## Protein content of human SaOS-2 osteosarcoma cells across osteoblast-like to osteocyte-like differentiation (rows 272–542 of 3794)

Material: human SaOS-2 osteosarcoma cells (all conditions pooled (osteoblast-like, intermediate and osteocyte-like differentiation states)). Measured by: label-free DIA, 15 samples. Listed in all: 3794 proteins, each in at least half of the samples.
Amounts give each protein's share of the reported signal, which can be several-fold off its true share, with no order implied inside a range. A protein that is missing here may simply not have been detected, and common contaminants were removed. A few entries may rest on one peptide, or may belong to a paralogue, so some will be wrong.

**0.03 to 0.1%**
ACAA2; ACLY; ACOT7; ACOX1; ACTL6A; AEBP1; AK3; AKR1A1.
AKR7A2; ALDH18A1; ALYREF; ANP32B; ANXA4; AP2B1; ARL3; ARPC1B.
ARPC3; ASNS; ATAD3A; ATP5PO; ATRIP; ATXN2L; BASP1; BLVRA.
BMP1; BOLA2; BOP1; BUB3; CACYBP; CAD; CAND1; CAT.
CBS; CBX1; CBX3; CCN1; CD2BP2; CDC5L; CHCHD3; CLTA.
CLTB; CMC2; CNDP2; COL11A1; COL1A1; COL1A2; COLGALT1; COX17.
COX19; COX6B1; CPE; CPNE3; CSE1L; CSRP1; CTSA; CTTN.
CYC1; CYCS; DARS1; DCXR; DDAH2; DDOST; DDX23; DDX42.
DDX6; DECR1; DIS3L2; DNAJA1; DNAJA3; DNAJC9; DSP; DYNC1LI1.
DYNLRB1; ECH1; EDIL3; EIF2S1; EIF2S2; EIF2S3; EIF3A; EIF3B.
EIF3F; EIF5; ERH; ERO1A; EWSR1; FAF1; FAM236D/FAM236C; FARSA.
FBL; FIS1; FKBP2; FKBP3; FTSJ3; FUBP3; FUCA1; FUCA2.
GALK1; GAR1; GDI2; GNA11; GNAI2; GNG12; GNL3; GPI.
GPNMB; GRPEL1; GTF2F2; GUSB; H1-5; HEXB; HIBADH; HNRNPH2.
HNRNPUL2; HSPA1L; IDH1; IDH2; IGF2BP3; INA; IPO7; ISG15.
ITGB1; KIF5B; KPNB1; LAMTOR5; LMAN2; LRRC59; LSM12; LSM2.
LSM6; LSM7; LUM; LUZP1; MAPRE1; MAT2A; MCAM; MCM3.
MGST2; MRC2; MRPL12; MSH2; MTA2; MYO1B; NCOA5; NDNF.
NDUFA2; NDUFA8; NDUFB11; NDUFB9; NDUFS3; NENF; NNMT; NOTUM.
NUDC; NUDT21; NUMA1; NUP153; NUP43; OLA1; OSTF1; PC.
PCYOX1; PDCD6; PDCD6IP; PDHB; PDIA5; PDLIM1; PDLIM4; PLBD2.
PLOD3; PMPCB; PNPT1; POLR1D; PON2; PPA1; PPIC; PPM1G.
PPP1CA; PRDX2; PRKDC; PRPF6; PSIP1; PSMD11; PSMD2; PSMD3.
PSME1; RAB11B; RAB1B; RARS1; RAVER1; RBM10; RBM12; RBM25.
RBM3; RBM4; RCC1; RCC2; RCN1; RELA; RPA1; RPL19.
RPL23A; RPL24; RPL27A; RPL29; RPL32; RPL37A; RPL39/RPL39P5; RPN2.
RPS17; RPS7; RTCA; RTRAF; SARNP; SARS1; SDF4; SERBP1.
SF3B6; SFSWAP; SFXN1; SH3BGRL; SH3BGRL3; SH3GLB1; SLC1A5; SLC25A13.
SLC7A5; SMARCA5; SMARCC1; SMC3; SNRNP40; SNRNP70; SNRPC; SNRPGP15/SNRPG.
SNU13; SOD2; SRP68; SRP9; SRSF11; STOML2; TARS1; THBS1.
TMED9; TMEM109; TMEM119; TMPO; TPT1; TRA2A; TRAP1; TUBA4A.
TUBB2A; TUBB2B; TXNDC12; U2SURP; UBE2D3/UBE2D2; UBE2G2; UBE2K; UBE2M.
UFL1; UGDH; UGGT1; UQCRB; UQCRC2; USP5; VAV2; VDAC3.
VPS29; WDR12; WDR18; XRN2; YWHAE; YWHAH; ZFP36L1.